Endocannabinoids and related lipids in left lung of control rhesus monkeys

Left lung from healthy control rhesus monkeys in an inhaled-statin study was analysed with a targeted LC-MS/MS panel. The panel covers monoacylglycerols, including the endocannabinoid 2-arachidonoylglycerol (MG 20:4), N-acylethanolamines such as anandamide (NAE 20:4), and related signalling lipids.

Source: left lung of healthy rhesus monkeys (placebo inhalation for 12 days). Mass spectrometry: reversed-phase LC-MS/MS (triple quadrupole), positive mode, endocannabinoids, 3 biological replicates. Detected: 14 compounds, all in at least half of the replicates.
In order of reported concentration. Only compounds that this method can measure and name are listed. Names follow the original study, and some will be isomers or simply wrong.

| rank | molecule |
| --- | --- |
| 1 | MG 20:4 |
| 2 | MG 18:2 |
| 3 | MG 18:1 |
| 4 | NAE 18:0 |
| 5 | Phenylethylamine |
| 6 | NAE 18:1 |
| 7 | NAE 18:2 |
| 8 | NAE 20:4 |
| 9 | NAE 22:4 |
| 10 | NAE 22:6 |
| 11 | NAGly 18:1 |
| 12 | NAE 20:3 |
| 13 | NAE 18:3 |
| 14 | PGF2a-EA |

Among the ethanolamides, the saturated NAE 18:0 is the largest, and anandamide is a minor species.